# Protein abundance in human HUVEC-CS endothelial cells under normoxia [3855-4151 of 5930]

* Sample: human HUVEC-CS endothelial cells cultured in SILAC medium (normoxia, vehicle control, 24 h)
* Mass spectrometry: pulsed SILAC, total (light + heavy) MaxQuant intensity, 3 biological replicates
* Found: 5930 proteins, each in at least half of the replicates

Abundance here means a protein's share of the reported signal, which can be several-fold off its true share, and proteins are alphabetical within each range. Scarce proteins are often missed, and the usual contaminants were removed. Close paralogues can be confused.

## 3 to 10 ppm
* AAMDC – Mth938 domain-containing protein
* ACAD8 – Isobutyryl-CoA dehydrogenase, mitochondrial
* ACADSB – Short/branched chain specific acyl-CoA dehydrogenase, mitochondrial
* ADD1 – Alpha-adducin
* AFF4 – AF4/FMR2 family member 4
* AFG2A – ATPase family gene 2 protein homolog A
* AFTPH – Aftiphilin
* AKAP13 – A-kinase anchor protein 13
* AKT2 – RAC-beta serine/threonine-protein kinase
* ALAD – Delta-aminolevulinic acid dehydratase
* ANK3 – Ankyrin-3
* ARHGAP18 – Rho GTPase-activating protein 18
* ARL15 – ADP-ribosylation factor-like protein 15
* ASCC1 – Activating signal cointegrator 1 complex subunit 1
* ASH2L – Set1/Ash2 histone methyltransferase complex subunit ASH2
* ATP6V0D2 – V-type proton ATPase subunit d 2
* ATRX – Transcriptional regulator ATRX
* B4GALT4 – Beta-1,4-galactosyltransferase 4
* BICD1 – Protein bicaudal D homolog 1
* BIRC6 – Dual E2 ubiquitin-conjugating enzyme/E3 ubiquitin-protein ligase BIRC6
* BRCC3 – Lys-63-specific deubiquitinase BRCC36
* BTAF1 – TATA-binding protein-associated factor 172
* C1orf52 – UPF0690 protein C1orf52
* CALCOCO1 – Calcium-binding and coiled-coil domain-containing protein 1
* CAPN7 – Calpain-7
* CC2D1A – Coiled-coil and C2 domain-containing protein 1A
* CCDC9 – Coiled-coil domain-containing protein 9
* CDC23 – Cell division cycle protein 23 homolog
* CDC40 – Pre-mRNA-processing factor 17
* CDCA3 – Cell division cycle-associated protein 3
* CENPC – Centromere protein C
* CENPK – Centromere protein K
* CEP41 – Centrosomal protein of 41 kDa
* CHEK2 – Serine/threonine-protein kinase Chk2
* CHMP4A – Charged multivesicular body protein 4a
* CKS2 – Cyclin-dependent kinases regulatory subunit 2
* COG2 – Conserved oligomeric Golgi complex subunit 2
* COG7 – Conserved oligomeric Golgi complex subunit 7
* COMMD10 – COMM domain-containing protein 10
* CORO1A – Coronin-1A
* CPT2 – Carnitine O-palmitoyltransferase 2, mitochondrial
* CREBBP – CREB-binding protein
* CROT – Peroxisomal carnitine O-octanoyltransferase
* CRTC2 – CREB-regulated transcription coactivator 2
* CRYBG3 – Very large A-kinase anchor protein
* CYP20A1 – Cytochrome P450 20A1
* DBT – Lipoamide acyltransferase component of branched-chain alpha-keto acid dehydrogenase complex, mitochondrial
* DDX39A – ATP-dependent RNA helicase DDX39A
* DENND3 – DENN domain-containing protein 3
* DENND4C – DENN domain-containing protein 4C
* DHX40 – Probable ATP-dependent RNA helicase DHX40
* DMAC2 – Distal membrane-arm assembly complex protein 2
* DMXL2 – DmX-like protein 2
* DNAJB4 – DnaJ homolog subfamily B member 4
* DROSHA – Ribonuclease 3
* DTX3L – E3 ubiquitin-protein ligase DTX3L
* DUS3L – tRNA-dihydrouridine(47) synthase [NAD(P)(+)]-like
* DUSP23 – Dual specificity protein phosphatase 23
* EARS2 – Nondiscriminating glutamyl-tRNA synthetase EARS2, mitochondrial
* EDC3 – Enhancer of mRNA-decapping protein 3
* EHMT1 – Histone-lysine N-methyltransferase EHMT1
* EHMT2 – Histone-lysine N-methyltransferase EHMT2
* ELP4 – Elongator complex protein 4
* ELP5 – Elongator complex protein 5
* ELP6 – Elongator complex protein 6
* ERCC6 – DNA excision repair protein ERCC-6
* ERI1 – 3'-5' exoribonuclease 1
* ESS2 – Splicing factor ESS-2 homolog
* EXOC3 – Exocyst complex component 3
* F8A1 – 40-kDa huntingtin-associated protein
* FAM83G – Protein FAM83G
* FARP1 – FERM, ARHGEF and pleckstrin domain-containing protein 1
* FBXO44 – F-box only protein 44
* FMNL3 – Formin-like protein 3
* FOXC2 – Forkhead box protein C2
* FRYL – Protein furry homolog-like
* FTL – Ferritin light chain
* FYCO1 – FYVE and coiled-coil domain-containing protein 1
* FYTTD1 – UAP56-interacting factor
* GALNT14 – Polypeptide N-acetylgalactosaminyltransferase 14
* GALNT7 – N-acetylgalactosaminyltransferase 7
* GCHFR – GTP cyclohydrolase 1 feedback regulatory protein
* GGA1 – ADP-ribosylation factor-binding protein GGA1
* GM2A – Ganglioside GM2 activator
* GMNN – Geminin
* GOPC – Golgi-associated PDZ and coiled-coil motif-containing protein
* GSTM3 – Glutathione S-transferase Mu 3
* H0YC42 – Tumor protein D52
* H7C0S8 – Argininosuccinate lyase
* HAUS3 – HAUS augmin-like complex subunit 3
* HAUS8 – HAUS augmin-like complex subunit 8
* HIP1R – Huntingtin-interacting protein 1-related protein
* HJURP – Holliday junction recognition protein
* HOOK1 – Protein Hook homolog 1
* HTT – Huntingtin
* HUS1 – Checkpoint protein HUS1
* IAH1 – Isoamyl acetate-hydrolyzing esterase 1 homolog
* ICMT – Protein-S-isoprenylcysteine O-methyltransferase
* INPP1 – Inositol polyphosphate 1-phosphatase
* INTS9 – Integrator complex subunit 9
* IPO11 – Importin-11
* IRF3 – Interferon regulatory factor 3
* ISCA2 – Iron-sulfur cluster assembly 2 homolog, mitochondrial
* KDM5C – Lysine-specific demethylase 5C
* KGD4 – Alpha-ketoglutarate dehydrogenase component 4
* KIAA2013 – Uncharacterized protein KIAA2013
* KIDINS220 – Kinase D-interacting substrate of 220 kDa
* KIF13B – Kinesin-like protein KIF13B
* L1RE1 – LINE-1 retrotransposable element ORF1 protein
* LAMB2 – Laminin subunit beta-2
* LCLAT1 – Lysocardiolipin acyltransferase 1
* LRCH3 – DISP complex protein LRCH3
* LYPLAL1 – Lysophospholipase-like protein 1
* MAN1B1 – Endoplasmic reticulum mannosyl-oligosaccharide 1,2-alpha-mannosidase
* MARCKSL1 – MARCKS-related protein
* MED11 – Mediator of RNA polymerase II transcription subunit 11
* MED12 – Mediator of RNA polymerase II transcription subunit 12
* MED21 – Mediator of RNA polymerase II transcription subunit 21
* MED23 – Mediator of RNA polymerase II transcription subunit 23
* MED24 – Mediator of RNA polymerase II transcription subunit 24
* MED25 – Mediator of RNA polymerase II transcription subunit 25
* METTL15 – 12S rRNA N(4)-cytidine methyltransferase METTL15
* METTL2A – tRNA N(3)-cytidine methyltransferase METTL2A
* MGAT4B – Alpha-1,3-mannosyl-glycoprotein 4-beta-N-acetylglucosaminyltransferase B
* MIEN1 – Migration and invasion enhancer 1
* MIER1 – Mesoderm induction early response protein 1
* MIF4GD – MIF4G domain-containing protein
* MINK1 – Misshapen-like kinase 1
* MIPEP – Mitochondrial intermediate peptidase
* MKNK1 – MAP kinase-interacting serine/threonine-protein kinase 1
* MKRN2 – E3 ubiquitin-protein ligase makorin-2
* MLH1 – DNA mismatch repair protein Mlh1
* MORF4L2 – Mortality factor 4-like protein 2
* MPC2 – Mitochondrial pyruvate carrier 2
* MPDZ – Multiple PDZ domain protein
* MRPL10 – Large ribosomal subunit protein uL10m
* MRPL27 – Large ribosomal subunit protein bL27m
* MRPL30 – Large ribosomal subunit protein uL30m
* MRPL46 – Large ribosomal subunit protein mL46
* MRPL52 – Large ribosomal subunit protein mL52
* MRPL54 – Large ribosomal subunit protein mL54
* MRPS24 – Small ribosomal subunit protein uS3m
* MRPS26 – Small ribosomal subunit protein mS26
* MSRB3 – Methionine-R-sulfoxide reductase B3
* MST1R – Macrophage-stimulating protein receptor
* MSTO1 – Protein misato homolog 1
* MTCL1 – Microtubule cross-linking factor 1
* MVB12A – Multivesicular body subunit 12A
* N4BP1 – NEDD4-binding protein 1
* NAA30 – N-alpha-acetyltransferase 30
* NADK2 – NAD kinase 2, mitochondrial
* NARS – Asparagine--tRNA ligase, cytoplasmic
* NCOA3 – Nuclear receptor coactivator 3
* NDUFAF7 – Protein arginine methyltransferase NDUFAF7, mitochondrial
* NDUFC2 – NADH dehydrogenase [ubiquinone] 1 subunit C2
* NFX1 – Transcriptional repressor NF-X1
* NFYC – Nuclear transcription factor Y subunit gamma
* NGLY1 – Peptide-N(4)-(N-acetyl-beta-glucosaminyl)asparagine amidase
* NHERF2 – Na(+)/H(+) exchange regulatory cofactor NHE-RF2
* NOA1 – Nitric oxide-associated protein 1
* NOL8 – Nucleolar protein 8
* NOM1 – Nucleolar MIF4G domain-containing protein 1
* NSL1 – Kinetochore-associated protein NSL1 homolog
* NUMBL – Numb-like protein
* ODR4 – Protein odr-4 homolog
* ORMDL3 – ORM1-like protein 3
* OS9 – Protein OS-9
* PAIP2 – Polyadenylate-binding protein-interacting protein 2
* PANX1 – Pannexin-1
* PARN – Poly(A)-specific ribonuclease PARN
* PCYT2 – Ethanolamine-phosphate cytidylyltransferase
* PDCL – Phosducin-like protein
* PDLIM4 – PDZ and LIM domain protein 4
* PDPK1/PDPK2P – 3-phosphoinositide-dependent protein kinase 1
* PDZD11 – PDZ domain-containing protein 11
* PDZK1IP1 – PDZK1-interacting protein 1
* PEG10 – Retrotransposon-derived protein PEG10
* PEX1 – Peroxisomal ATPase PEX1
* PEX3 – Peroxisomal biogenesis factor 3
* PFKFB3 – 6-phosphofructo-2-kinase/fructose-2,6-bisphosphatase 3
* PHACTR4 – Phosphatase and actin regulator 4
* PHLDB2 – Pleckstrin homology-like domain family B member 2
* PI4KA – Phosphatidylinositol 4-kinase alpha
* PIP4K2A – Phosphatidylinositol 5-phosphate 4-kinase type-2 alpha
* PKP4 – Plakophilin-4
* PLEKHA5 – Pleckstrin homology domain-containing family A member 5
* PM20D2 – Xaa-Arg dipeptidase
* PPM1A – Protein phosphatase 1A
* PPP1R21 – Protein phosphatase 1 regulatory subunit 21
* PRPF38B – Pre-mRNA-splicing factor 38B
* PURB – Transcriptional regulator protein Pur-beta
* PUS10 – tRNA pseudouridine synthase Pus10
* RAB3IP – Rab-3A-interacting protein
* RAB8B – Ras-related protein Rab-8B
* RAD54B – DNA repair and recombination protein RAD54B
* RALGAPB – Ral GTPase-activating protein subunit beta
* RASA3 – Ras GTPase-activating protein 3
* RBFOX2 – RNA binding protein fox-1 homolog 2
* RBM33 – RNA-binding protein 33
* RBM4B – RNA-binding protein 4B
* RBM5 – RNA-binding protein 5
* RBMXL1 – RNA binding motif protein, X-linked-like-1
* RECQL4 – ATP-dependent DNA helicase Q4
* REXO4 – RNA exonuclease 4
* RNASEH2C – Ribonuclease H2 subunit C
* RNF14 – E3 ubiquitin-protein ligase RNF14
* RNF214 – RING finger protein 214
* RNF25 – E3 ubiquitin-protein ligase RNF25
* ROR1 – Inactive tyrosine-protein kinase transmembrane receptor ROR1
* RPF1 – Ribosome production factor 1
* RPP25L – Ribonuclease P protein subunit p25-like protein
* RPS19BP1 – Active regulator of SIRT1
* RPUSD2 – Pseudouridylate synthase RPUSD2
* RSRC2 – Arginine/serine-rich coiled-coil protein 2
* SAP30 – Histone deacetylase complex subunit SAP30
* SCAF1 – Splicing factor, arginine/serine-rich 19
* SDC4 – Syndecan-4
* SERPINB1 – Leukocyte elastase inhibitor
* SETD3 – Actin-histidine N-methyltransferase
* SFSWAP – Splicing factor, suppressor of white-apricot homolog
* SGF29 – SAGA-associated factor 29
* SH3BP4 – SH3 domain-binding protein 4
* SHOC2 – Leucine-rich repeat protein SHOC-2
* SLAIN2 – SLAIN motif-containing protein 2
* SLC26A2 – Sulfate transporter
* SLC5A6 – Sodium-dependent multivitamin transporter
* SLC7A6OS – Probable RNA polymerase II nuclear localization protein SLC7A6OS
* SMAD4 – Mothers against decapentaplegic homolog 4
* SMARCAD1 – SWI/SNF-related matrix-associated actin-dependent regulator of chromatin subfamily A containing DEAD/H box 1
* SNRPB2 – U2 small nuclear ribonucleoprotein B''
* SNUPN – Snurportin-1
* SOWAHC – Ankyrin repeat domain-containing protein SOWAHC
* SPART – Spartin
* SPG21 – Maspardin
* SRBD1 – S1 RNA-binding domain-containing protein 1
* SSNA1 – Microtubule nucleation factor SSNA1
* STARD7 – StAR-related lipid transfer protein 7, mitochondrial
* STAU2 – Double-stranded RNA-binding protein Staufen homolog 2
* STK32C – Serine/threonine-protein kinase 32C
* STK39 – STE20/SPS1-related proline-alanine-rich protein kinase
* STXBP4 – Syntaxin-binding protein 4
* SUPV3L1 – ATP-dependent RNA helicase SUPV3L1, mitochondrial
* SYF2 – Pre-mRNA-splicing factor SYF2
* SYNJ1 – Synaptojanin-1
* TARBP2 – RISC-loading complex subunit TARBP2
* TARS2 – Threonine--tRNA ligase, mitochondrial
* TBC1D2B – TBC1 domain family member 2B
* TBC1D4 – TBC1 domain family member 4
* TCIRG1 – V-type proton ATPase 116 kDa subunit a 3
* TERF2 – Telomeric repeat-binding factor 2
* TGFB1 – Transforming growth factor beta-1 proprotein
* TGFBR2 – TGF-beta receptor type-2
* THEM6 – Protein THEM6
* TIPIN – TIMELESS-interacting protein
* TLK1 – Serine/threonine-protein kinase tousled-like 1
* TLN2 – Talin-2
* TMEM11 – Transmembrane protein 11, mitochondrial
* TMEM126A – Transmembrane protein 126A
* TMEM30A – Cell cycle control protein 50A
* TMX4 – Thioredoxin-related transmembrane protein 4
* TNFRSF10A – Tumor necrosis factor receptor superfamily member 10A
* TNRC6B – Trinucleotide repeat-containing gene 6B protein
* TOP3A – DNA topoisomerase 3-alpha
* TOR1A – Torsin-1A
* TP53I3 – Quinone oxidoreductase PIG3
* TRABD – TraB domain-containing protein
* TRAPPC4 – Trafficking protein particle complex subunit 4
* TRIM11 – E3 ubiquitin-protein ligase TRIM11
* TRIM24 – Transcription intermediary factor 1-alpha
* TRIM38 – E3 ubiquitin-protein ligase TRIM38
* TRIM44 – Tripartite motif-containing protein 44
* TRIP11 – Thyroid receptor-interacting protein 11
* TRUB1 – Pseudouridylate synthase TRUB1
* TSC22D2 – TSC22 domain family protein 2
* TSC22D4 – TSC22 domain family protein 4
* TSEN15 – tRNA-splicing endonuclease subunit Sen15
* TTC5 – Tetratricopeptide repeat protein 5
* TTC9C – Tetratricopeptide repeat protein 9C
* TUT4 – Terminal uridylyltransferase 4
* TXLNG – Gamma-taxilin
* UBE2E2 – Ubiquitin-conjugating enzyme E2 E2
* UBXN7 – UBX domain-containing protein 7
* UCKL1 – Uridine-cytidine kinase-like 1
* UGCG – Ceramide glucosyltransferase
* UPF2 – Regulator of nonsense transcripts 2
* UQCRFS1P1 – Putative cytochrome b-c1 complex subunit Rieske-like protein 1
* USP19 – Ubiquitin carboxyl-terminal hydrolase 19
* USP25 – Ubiquitin carboxyl-terminal hydrolase 25
* VMP1 – Vacuole membrane protein 1
* VPS36 – Vacuolar protein-sorting-associated protein 36
* VPS37A – Vacuolar protein sorting-associated protein 37A
* VPS52 – Vacuolar protein sorting-associated protein 52 homolog
* WDR62 – WD repeat-containing protein 62
* WWC2 – Protein WWC2
* ZC3H13 – Zinc finger CCCH domain-containing protein 13
* ZFP36L2 – mRNA decay activator protein ZFP36L2
* ZNHIT6 – Box C/D snoRNA protein 1